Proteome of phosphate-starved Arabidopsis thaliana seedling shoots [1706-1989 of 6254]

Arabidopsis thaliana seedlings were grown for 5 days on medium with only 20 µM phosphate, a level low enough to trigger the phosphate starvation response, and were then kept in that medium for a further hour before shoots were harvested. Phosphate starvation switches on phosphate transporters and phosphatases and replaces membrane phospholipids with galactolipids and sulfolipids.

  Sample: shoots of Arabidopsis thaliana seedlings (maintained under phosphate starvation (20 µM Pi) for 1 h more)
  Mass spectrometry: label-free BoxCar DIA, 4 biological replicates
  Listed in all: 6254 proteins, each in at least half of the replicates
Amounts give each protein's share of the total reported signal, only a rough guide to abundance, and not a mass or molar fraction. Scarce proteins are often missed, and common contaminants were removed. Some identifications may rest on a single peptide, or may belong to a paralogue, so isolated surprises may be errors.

Subtilisin-like protease SBT1.6 (SBT1.6) [O49607]: 68 ppm; Ras-related protein RABB1c (RABB1C) [P92963]: 68 ppm; Serine/threonine-protein kinase SRK2A (SRK2A) [P43291]: 68 ppm; Dolichyl-diphosphooligosaccharide--protein glycosyltransferase subunit 1B (OST1B) [Q9ZUA0]: 67 ppm; Protein AUXIN RESPONSE 4 (AXR4) [Q9FZ33]: 67 ppm; Ubiquitin carboxyl-terminal hydrolase 24 (UBP24) [Q9FPS3]: 67 ppm; OVARIAN TUMOR DOMAIN-containing deubiquitinating enzyme 1 (OTU1) [Q8LG98]: 67 ppm; Phosphoenolpyruvate carboxykinase (ATP) 2 (PCK2) [B5X574]: 67 ppm; Acyl-CoA-binding domain protein (At2g37195) [AT2G37195]: 67 ppm; Dimethylallyl, adenosine tRNA methylthiotransferase (At1g62780) [AT1G62780]: 67 ppm; AT1G06460.1: 67 ppm; Protein PIN-LIKES 5 (PILS5) [Q9SHL8]: 67 ppm; Protein RALF-like 22 (RALFL22) [Q9MA62]: 67 ppm; NADH--cytochrome b5 reductase 1 (CBR1) [Q9ZNT1]: 67 ppm; PTI1-like tyrosine-protein kinase 2 (PTI12) [O49339]: 67 ppm; Transmembrane 9 superfamily member 11 (TMN11) [Q9FYQ8]: 67 ppm; Tryptophan synthase beta chain 2, chloroplastic (TSB2) [P25269]: 67 ppm; Protein transport protein SEC23 B (SEC23B) [Q8H0S3]: 67 ppm; Dihydroorotate dehydrogenase (DUF3598) (At2g44760) [AT2G44760]: 67 ppm; (thale cress) hypothetical protein (At5g04830) [AT5G04830]: 67 ppm; (thale cress) hypothetical protein (At1g09740) [AT1G09740]: 67 ppm; Protein transport protein SEC31 homolog B (SEC31B) [Q8L611]: 67 ppm; Probable disease resistance protein At5g45510 (At5g45510) [Q8VZC7]: 67 ppm.
Large ribosomal subunit protein P1w (RPP1A) [Q8LCW9]: 67 ppm; Protein HLB1 (HLB1) [Q9FHY8]: 67 ppm; Reticulon-like protein B8 (RTNLB8) [Q9SS37]: 67 ppm; Polyadenylate-binding protein 4 (PAB4) [O22173]: 66 ppm; Pre-mRNA-processing-splicing factor 8A (PRP8A) [Q9SSD2]: 66 ppm; Importin subunit alpha-4 (IMPA4) [O80480]: 66 ppm; DNA-directed RNA polymerase subunit beta (rpoB) [P50546]: 66 ppm; GDP-mannose 3,5-epimerase (At5g28840) [Q93VR3]: 66 ppm; Probable glutamyl endopeptidase, chloroplastic (GEP) [Q8VZF3]: 66 ppm; Cytochrome P450 71B7 (CYP71B7) [Q96514]: 66 ppm; Eukaryotic aspartyl protease family protein (At3g25700) [AT3G25700]: 66 ppm; phosphoglucomutase (alpha-D-glucose-1,6-bisphosphate-dependent) (At1g70820) [AT1G70820]: 66 ppm; Protein RER1A (RER1A) [O48670]: 66 ppm; DExH-box ATP-dependent RNA helicase DExH11 (SKI2) [F4JAA5]: 66 ppm; Acetyl-coenzyme A carboxylase carboxyl transferase subunit alpha, chloroplastic (CAC3) [Q9LD43]: 66 ppm; Rhodanese/Cell cycle control phosphatase superfamily protein (At3g59780) [AT3G59780]: 66 ppm; DM2 domain-containing protein (At2g14880) [AT2G14880]: 66 ppm; Copper transport protein CCH (CCH) [O82089]: 66 ppm; DEK domain-containing chromatin-associated protein 4 (DEK4) [F4K4Y5]: 66 ppm; FHA domain-containing protein (At5g38840) [AT5G38840]: 66 ppm; Cycloartenol synthase (CAS1) [P38605]: 66 ppm; Pyridoxamine 5'-phosphate oxidase family protein (At2g04690) [AT2G04690]: 66 ppm; Thioredoxin H3 (TRX3) [Q42403]: 65 ppm.
Vegetative storage protein 2 (VSP2) [O82122]: 65 ppm; Clathrin heavy chain 2 (CHC2) [Q0WLB5]: 65 ppm; Threonine--tRNA ligase, chloroplastic/mitochondrial 2 (EMB2761) [F4IFC5]: 65 ppm; Uncharacterized protein (At1g29850) [AT1G29850]: 65 ppm; Isopentenyl-diphosphate Delta-isomerase II, chloroplastic (IPP2) [Q42553]: 65 ppm; 4-hydroxyphenylpyruvate dioxygenase (HPD) [P93836]: 65 ppm; Pantothenate kinase (At4g35360) [AT4G35360]: 65 ppm; Spermine synthase (SPMS) [Q94BN2]: 65 ppm; Cytochrome P450 (At1g64950) [AT1G64950]: 65 ppm; Cytidine deaminase 1 (CDA1) [O65896]: 65 ppm; Disease resistance family protein / LRR family protein (At2g34930) [AT2G34930]: 65 ppm; Fatty-acid-binding protein 3, chloroplastic (FAP3) [Q9C8L2]: 65 ppm; ATP-dependent helicase family protein (At3g32280) [AT3G32280]: 65 ppm; Probable cinnamyl alcohol dehydrogenase 1 (CAD1) [Q9CAI3]: 65 ppm; Vacuolar protein sorting-associated protein 26A (VPS26A) [Q9FJD0]: 65 ppm; Probable pectinesterase/pectinesterase inhibitor 61 (PME61) [Q9FK05]: 65 ppm; Acetylglutamate kinase, chloroplastic (NAGK) [Q9SCL7]: 65 ppm; Protein disulfide isomerase-like 1-3 (PDIL1-3) [Q8VX13]: 65 ppm; Protein ILITYHIA (ILA) [F4I893]: 65 ppm; Serine/threonine-protein kinase SRK2D (SRK2D) [Q39192]: 65 ppm; Protein disulfide-isomerase like 2-2 (PDIL2-2) [Q9MAU6]: 65 ppm; Probable inactive ATP-dependent zinc metalloprotease FTSHI 4, chloroplastic (FTSHI4) [F4KF14]: 65 ppm; Polyadenylate-binding protein RBP45B (RBP45B) [Q9SAB3]: 65 ppm.
FAD/NAD(P)-binding oxidoreductase family protein (At1g57770) [AT1G57770]: 65 ppm; Alcohol dehydrogenase-like 1 (At1g22430) [Q9SK86]: 65 ppm; 4-coumarate--CoA ligase 1 (4CL1) [Q42524]: 65 ppm; Protein ABCI7, chloroplastic (ABCI7) [Q9LQK7]: 65 ppm; Protein LURP-one-related 15 (At5g01750) [Q9LZX1]: 64 ppm; Small ribosomal subunit protein uS14z/uS14y/uS14x (RPS29A) [Q680P8]: 64 ppm; Inorganic phosphate transporter 1-4 (PHT1-4) [Q96303]: 64 ppm; Thiol-disulfide oxidoreductase LTO1 (LTO1) [Q8L540]: 64 ppm; Nucleosome assembly protein 1;2 (NAP1;2) [Q9ZUP3]: 64 ppm; Phenylalanine ammonia-lyase 1 (PAL1) [P35510]: 64 ppm; DNAJ heat shock family protein (At4g28480) [AT4G28480]: 64 ppm; Serine/threonine-protein phosphatase PP1 isozyme 8 (TOPP8) [O82734]: 64 ppm; Probable 2-oxoacid dependent dioxygenase (GSL-OH) [Q9SKK4]: 64 ppm; Large ribosomal subunit protein eL19x (RPL19A) [Q9SRX2]: 64 ppm; Probable chalcone--flavanone isomerase 3 (CHI3) [Q8VZW3]: 64 ppm; Carotenoid 9,10(9',10')-cleavage dioxygenase 1 (CCD1) [O65572]: 64 ppm; Aquaporin PIP2-2 (PIP2-2) [P43287]: 64 ppm; Adenine nucleotide alpha hydrolases-like superfamily protein (At2g47710) [AT2G47710]: 64 ppm; Protein CHAPERONE-LIKE PROTEIN OF POR1, chloroplastic (CPP1) [Q9FN50]: 64 ppm; AT5G45500.1: 64 ppm; Protein RETICULATA, chloroplastic (RE) [B9DFK5]: 64 ppm; Uncharacterized protein At2g38710 (At2g38710) [Q9ZVJ2]: 64 ppm; NADH dehydrogenase [ubiquinone] 1 alpha subcomplex subunit 13-B (At2g33220) [O49313]: 63 ppm.
AT5G47950.1: 63 ppm; Senescence-associated protein 13 (SAG13) [Q9ZW18]: 63 ppm; Alkaline-phosphatase-like family protein (At4g29680) [AT4G29680]: 63 ppm; Transcription initiation factor IIB-1 (TFIIB1/TFIIB2) [P48512]: 63 ppm; Cysteine--tRNA ligase 2, cytoplasmic (At5g38830) [B3LFA4]: 63 ppm; Glutamine synthetase cytosolic isozyme 1-3 (GLN1-3) [Q9LVI8]: 63 ppm; Probable methyltransferase PMT2 (At1g26850) [B9DFI7]: 63 ppm; Peptidyl-prolyl cis-trans isomerase CYP19-4 (CYP19-4) [Q8LDP4]: 63 ppm; Protein NBR1 homolog (NBR1) [Q9SB64]: 63 ppm; Mitochondrial pyruvate carrier 4 (MPC4) [O49636]: 63 ppm; Pyridoxine/pyridoxamine 5'-phosphate oxidase 1, chloroplastic (PPOX1) [Q9LTX3]: 63 ppm; Acyl-CoA hydrolase 2 (ACH2) [F4HU51]: 63 ppm; Splicing factor U2af large subunit A (U2AF65A) [O23212]: 63 ppm; AT2G30200.1: 63 ppm; UDP-glucose 6-dehydrogenase 1 (UGD1) [Q9FZE1]: 63 ppm; Beta-adaptin-like protein A (BETAA-AD) [Q9LDK9]: 63 ppm; Phosphopantothenate--cysteine ligase 1 (PPCS1) [Q8GXR5]: 62 ppm; Peroxidase 23 (PER23) [O80912]: 62 ppm; Protein CELLULOSE SYNTHASE INTERACTIVE 1 (CSI1) [F4IIM1]: 62 ppm; COP9 signalosome complex subunit 1 (CSN1) [P45432]: 62 ppm; Homoarginine-6-hydroxylase 2-ODD-C23.2 (2ODDC23.2) [Q8H113]: 62 ppm; Auxin transport protein BIG (BIG) [Q9SRU2]: 62 ppm; AT3G12670.1: 62 ppm.
ABC transporter G family member 35 (ABCG35) [Q7PC86]: 62 ppm; Acyl-coenzyme A oxidase 4, peroxisomal (ACX4) [Q96329]: 62 ppm; Alpha-galactosidase (At3g26380) [AT3G26380]: 62 ppm; UDP-glycosyltransferase 87A2 (UGT87A2) [O64733]: 62 ppm; Leucine-rich repeat protein FLOR 1 (FLR1) [Q9LH52]: 62 ppm; Protein VACUOLELESS1 (VCL1) [Q93VQ0]: 62 ppm; Sucrose nonfermenting 4-like protein (SNF4) [Q944A6]: 62 ppm; Cationic amino acid transporter 9, chloroplastic (CAT9) [Q9C5D6]: 62 ppm; At4g34150 (At4g34150) [AT4G34150]: 62 ppm; Eukaryotic translation initiation factor isoform 4G-1 (EIF(ISO)4G1) [Q93ZT6]: 62 ppm; Expressed protein (At2g03510) [AT2G03510]: 62 ppm; AT5G04750.1: 62 ppm; Probable bifunctional methylthioribulose-1-phosphate dehydratase/enolase-phosphatase E1 (At5g53850) [Q9FN41]: 62 ppm; Probable beta-D-xylosidase 6 (BXL6) [Q9LXA8]: 62 ppm; Dynamin-2B (DRP2B) [Q9LQ55]: 62 ppm; Peroxidase 38 (PER38) [Q9LDA4]: 62 ppm; Small ribosomal subunit protein bTHXc (RPS31) [O80439]: 62 ppm; MDIS1-interacting receptor like kinase 2 (MIK2) [Q8VZG8]: 62 ppm; Glutathione S-transferase Z1 (GSTZ1) [Q9ZVQ3]: 62 ppm; CASP-like protein 4D1 (At2g39530) [Q8GWD5]: 62 ppm; strictosidine synthase (At1g74010) [AT1G74010]: 61 ppm; Cytochrome b-c1 complex subunit 7-1, mitochondrial (QCR7-1) [Q9SUU5]: 61 ppm; Small ribosomal subunit protein uS8c (rps8) [P56801]: 61 ppm.
NADH dehydrogenase [ubiquinone] iron-sulfur protein 4, mitochondrial (FRO1) [Q9FJW4]: 61 ppm; AT5G54870.1: 61 ppm; Plant intracellular Ras-group-related LRR protein 9 (PIRL9) [Q8VYG9]: 61 ppm; Protein CURVATURE THYLAKOID 1C, chloroplastic (CURT1C) [Q9M812]: 61 ppm; Vesicle-associated protein 4-2 (PVA42) [Q8VYN2]: 61 ppm; Sphingosine kinase 2 (SPHK2) [F2Y4A3]: 61 ppm, found in 3 of 4; Membrane metalloprotease ARASP, chloroplastic (ARASP) [O80885]: 61 ppm; non-specific serine/threonine protein kinase (At1g56145) [AT1G56145]: 60 ppm; Topless-related protein 4 (TPR4) [Q27GK7]: 60 ppm; ABC transporter C family member 1 (ABCC1) [Q9C8G9]: 60 ppm; Glutathione S-transferase U27 (GSTU27) [Q9LZG7]: 60 ppm; Bifunctional dihydrocamalexate synthase/camalexin synthase (CYP71B15) [Q9LW27]: 60 ppm; Electron transfer flavoprotein subunit beta, mitochondrial (ETFB) [Q9LSW8]: 60 ppm; Small ribosomal subunit protein eS1z (RPS3AA) [Q9CAV0]: 60 ppm; Annexin D3 (ANN3) [Q9SE45]: 60 ppm; ATPase GET3A (GET3A) [Q949M9]: 60 ppm; GDSL esterase/lipase At4g01130 (At4g01130) [Q9M153]: 60 ppm; Prolyl endopeptidase (At1g50380) [AT1G50380]: 60 ppm; Subtilisin-like protease SBT3.13 (SBT3.13) [Q8GUK4]: 60 ppm; Phosphoglycerate mutase-like protein 2 (At1g58280) [F4IBB2]: 60 ppm; CAAX prenyl protease 1 homolog (FACE1) [Q8RX88]: 60 ppm; MGS-like domain-containing protein (At2g35040) [AT2G35040]: 60 ppm; L-ascorbate peroxidase S, chloroplastic/mitochondrial (APXS) [Q42592]: 60 ppm.
Methionine aminopeptidase 1B, chloroplastic (MAP1B) [Q9FV52]: 60 ppm; Homogentisate 1,2-dioxygenase (HGO) [Q9ZRA2]: 60 ppm; Malectin-like domain-containing protein (At3g46270) [AT3G46270]: 59 ppm; Peroxidase 70 (PER70) [Q9FMI7]: 59 ppm; Subtilisin-like protease SBT4.12 (SBT4.12) [Q8L7D2]: 59 ppm; Serine/threonine-protein kinase BSK7 (BSK7) [F4I3M3]: 59 ppm; Histidinol dehydrogenase, chloroplastic (HISN8) [Q9C5U8]: 59 ppm; Methylthioalkylmalate synthase 3, chloroplastic (MAM3) [Q9FN52]: 59 ppm; Cytochrome b-c1 complex subunit 9, mitochondrial (QCR9) [Q9LXJ2]: 59 ppm; Magnesium-protoporphyrin IX monomethyl ester [oxidative] cyclase, chloroplastic (CRD1) [Q9M591]: 59 ppm; Extradiol ring-cleavage dioxygenase (LIGB) [Q949R4]: 59 ppm; Germin-like protein subfamily 2 member 1 (GLP4) [P94014]: 59 ppm; GDSL esterase/lipase At5g55050 (At5g55050) [Q9FIA1]: 59 ppm; Hsp70-Hsp90 organizing protein 2 (HOP2) [Q5XEP2]: 59 ppm; phosphoribosylaminoimidazole carboxylase (At2g37690) [AT2G37690]: 59 ppm; Thiosulfate/3-mercaptopyruvate sulfurtransferase 1, mitochondrial (STR1) [O64530]: 59 ppm; Probable LRR receptor-like serine/threonine-protein kinase At1g06840 (At1g06840) [C0LGD7]: 59 ppm; Alpha/beta-Hydrolases superfamily protein (At2g24280) [AT2G24280]: 59 ppm; Prolyl carboxypeptidase like protein (At4g36195) [AT4G36195]: 59 ppm; Large ribosomal subunit protein uL29x (RPL35C) [Q9M3D2]: 59 ppm, found in 3 of 4; 26S proteasome non-ATPase regulatory subunit 3 homolog B (RPN3B) [Q9LQR8]: 58 ppm; Derlin-1 (DER1) [Q8VZU9]: 58 ppm; Phosphatidate phosphatase PAH1 (PAH1) [Q9SF47]: 58 ppm.
Putative clathrin assembly protein At2g25430 (At2g25430) [Q8LF20]: 58 ppm; Subtilisin-like protease SBT3.5 (SBT3.5) [Q9MAP7]: 58 ppm; Methylcrotonoyl-CoA carboxylase subunit alpha, mitochondrial (MCCA) [Q42523]: 58 ppm; Alpha-N-acetylglucosaminidase (NAGLU) [Q9FNA3]: 58 ppm; AT5G03880.1: 58 ppm; Heat shock 70 kDa protein BIP3 (BIP3) [Q8H1B3]: 58 ppm; Photosystem II repair protein PSB27-H1, chloroplastic (PSB27-1) [Q9LR64]: 58 ppm; Calcium-transporting ATPase 4, plasma membrane-type (ACA4) [O22218]: 58 ppm; AT3G54150.1: 58 ppm; Protein DJ-1 homolog D (DJ1D) [Q9M8R4]: 58 ppm; Protein C2-DOMAIN ABA-RELATED 10 (CAR10) [Q9ZVF1]: 58 ppm; Large ribosomal subunit protein uL14c (rpl14) [P56792]: 58 ppm; Signal recognition particle subunit SRP68 (At5g61970) [AT5G61970]: 58 ppm; Multiple organellar RNA editing factor 8, chloroplastic/mitochondrial (MORF8) [Q9LKA5]: 58 ppm; Developmentally-regulated G-protein 1 (DRG1) [Q9LQK0]: 58 ppm; Actin-depolymerizing factor 2 (ADF2) [Q39251]: 58 ppm; Acyl carrier protein 2, chloroplastic (ACP2/ACP3) [P25701]: 58 ppm; Protease Do-like 2, chloroplastic (DEGP2) [O82261]: 57 ppm; Transmembrane protein (At5g08440) [AT5G08440]: 57 ppm; K(+) efflux antiporter 2, chloroplastic (KEA2) [O65272]: 57 ppm; Aspartate--tRNA ligase 1, cytoplasmic (At4g26870) [Q8H104]: 57 ppm; Peptidyl-prolyl cis-trans isomerase CYP20-1 (CYP20-1) [Q9SP02]: 57 ppm; Uncharacterized oxidoreductase At4g09670 (At4g09670) [Q9SZ83]: 57 ppm.
RNA ligase/cyclic nucleotide phosphodiesterase family protein (At5g40190) [AT5G40190]: 57 ppm; Glutathione S-transferase DHAR2 (DHAR2) [Q9FRL8]: 57 ppm; Vesicle transport v-SNARE 11 (VTI11) [Q9SEL6]: 57 ppm, found in 3 of 4; Tryptophan synthase beta chain 1, chloroplastic (TSB1) [P14671]: 57 ppm; Transmembrane 9 superfamily member 1 (TMN1) [Q940G0]: 57 ppm; ABC transporter B family member 4 (ABCB4) [O80725]: 57 ppm; S-adenosyl-L-methionine-dependent methyltransferases superfamily protein (At4g22530) [AT4G22530]: 57 ppm, found in 3 of 4; Eukaryotic translation initiation factor 3 subunit I (TIF3I1) [Q38884]: 57 ppm; HAD-superfamily hydrolase, subfamily IG, 5'-nucleotidase (At5g48960) [AT5G48960]: 57 ppm; FT-interacting protein 4 (FTIP4) [Q9C8H3]: 57 ppm; NADH dehydrogenase [ubiquinone] iron-sulfur protein 3 (NAD9) [Q95748]: 57 ppm; Acetamidase/Formamidase family protein (At4g37550) [AT4G37550]: 57 ppm; At4g01410 (At4g01410) [AT4G01410]: 57 ppm; Probable small nuclear ribonucleoprotein G (At2g23930) [O82221]: 57 ppm; Aquaporin PIP1-1 (PIP1-1) [P61837]: 57 ppm; 14-3-3-like protein GF14 psi (GRF3) [P42644]: 57 ppm; Band 7 domain-containing protein (At4g27585) [AT4G27585]: 56 ppm; DNA-directed RNA polymerase II subunit 2 (NRPB2) [P38420]: 56 ppm; Acylamino-acid-releasing enzyme (AARE) [Q84LM4]: 56 ppm; Uncharacterized protein (At5g65225) [AT5G65225]: 56 ppm; Protein argonaute 1 (AGO1) [O04379]: 56 ppm; AT1G08220-like protein (At1g08220) [AT1G08220]: 56 ppm; Uncharacterized protein At5g48480 (At5g48480) [Q9LV66]: 56 ppm.
Myb family transcription factor APL (APL) [Q9SAK5]: 56 ppm, found in 3 of 4; Outer envelope pore protein 24B, chloroplastic (OEP24B) [Q8H0Y1]: 56 ppm; Aldose 1-epimerase (At3g17940) [AT3G17940]: 56 ppm; Eukaryotic translation initiation factor 4C (At5g35680) [AT5G35680]: 56 ppm; Peroxidase 27 (PER27) [Q43735]: 56 ppm; T-complex protein 1 subunit delta (CCT4) [Q9LV21]: 56 ppm; AT4G36850 protein (At4g36850) [AT4G36850]: 56 ppm; Polyketide cyclase/dehydrase and lipid transport superfamily protein (At1g02475) [AT1G02475]: 56 ppm; ADP-glucose phosphorylase (At5g18200) [Q9FK51]: 56 ppm; Ras-related protein RABA1a (RABA1A) [P28185]: 56 ppm; LysM domain-containing GPI-anchored protein 1 (LYM1) [Q93ZH0]: 55 ppm; Protein NRT1/ PTR FAMILY 8.3 (NPF8.3) [P46032]: 55 ppm; Ferritin-3, chloroplastic (FER3) [Q9LYN2]: 55 ppm; Protein TIC 214 (TIC214) [P56785]: 55 ppm; Indole glucosinolate O-methyltransferase 5 (IGMT5) [Q9SRD4]: 55 ppm; UDP-glycosyltransferase 79B2 (UGT79B2) [Q9T080]: 55 ppm; Pheophytinase, chloroplastic (PPH) [Q9FFZ1]: 55 ppm; (thale cress) hypothetical protein (At4g29480) [AT4G29480]: 55 ppm; ER membrane protein complex subunit 10 (At1g65270) [AT1G65270]: 55 ppm; Glycine-rich RNA-binding protein 2, mitochondrial (RBG2) [Q9SVM8]: 55 ppm; AT1G51850.1: 55 ppm; Translation initiation factor IF3-1, mitochondrial (IF3-1) [Q6NLP2]: 55 ppm; Non-specific lipid transfer protein GPI-anchored 11 (LTPG11) [Q9ZQI8]: 55 ppm.
PYK10-binding protein 2 (PBP2) [O04313]: 55 ppm; Butanoate--CoA ligase AAE1 (AAE1) [F4HUK6]: 55 ppm; Large ribosomal subunit protein P2y (RPP2B) [Q9SLF7]: 55 ppm; Phosphatidylinositol-specific phospholipase C X domain-containing protein (At4g34920) [AT4G34920]: 54 ppm; GMP synthase [glutamine-hydrolyzing] (At1g63660) [AT1G63660]: 54 ppm; 2S seed storage protein 5 (SESA5) [Q9FH31]: 54 ppm; Vicilin-like seed storage protein At4g36700 (At4g36700) [F4JQG6]: 54 ppm; CBS domain-containing protein CBSX3, mitochondrial (CBSX3) [Q9LEV3]: 54 ppm; Phosphatidate phosphatase PAH2 (PAH2) [Q9FMN2]: 54 ppm; COP9 signalosome complex subunit 3 (CSN3) [Q8W575]: 54 ppm; Large ribosomal subunit protein bL31c (RPL31) [Q9FWS4]: 54 ppm; Serine acetyltransferase 5 (SAT5) [Q42538]: 54 ppm; HIPL1 protein (HIPL1) [Q9SSG3]: 54 ppm; Aminopeptidase (DUF3754) (At3g19340) [AT3G19340]: 54 ppm; Probable manganese-transporting ATPase PDR2 (PDR2) [Q9LT02]: 54 ppm; DUF538 family protein (At3g07470) [AT3G07470]: 54 ppm; AT5G62350.1: 54 ppm; Dihydropyrimidine dehydrogenase (NADP(+)), chloroplastic (PYD1) [Q9LVI9]: 54 ppm; Nucleosome assembly protein 1;3 (NAP1;3) [Q94K07]: 54 ppm; Dihomomethionine N-hydroxylase (CYP79F1) [Q949U1]: 54 ppm; Uncharacterized protein At2g30720 (At2g30720) [AT2G30720]: 54 ppm; Peptidyl serine alpha-galactosyltransferase (SERGT1) [Q8VYF9]: 54 ppm; Cytochrome b6-f complex subunit 4 (petD) [P56774]: 53 ppm.
Amine oxidase [copper-containing] zeta, peroxisomal (CuAOzeta) [Q8L866]: 53 ppm; Peroxisomal adenine nucleotide carrier 2 (PNC2) [Q8VZS0]: 53 ppm; Protein EDS1 (EDS1) [Q9SU72]: 53 ppm; 3-ketoacyl-CoA synthase 10 (FDH) [Q570B4]: 53 ppm; Geranylgeranyl transferase type-2 subunit alpha 1 (RGTA1) [Q8VYB7]: 53 ppm; Probable pectinesterase/pectinesterase inhibitor 25 (PME25) [Q94CB1]: 53 ppm; Ketose-bisphosphate aldolase class-II family protein (At1g18270) [AT1G18270]: 53 ppm; (thale cress) hypothetical protein (At4g21620) [AT4G21620]: 53 ppm.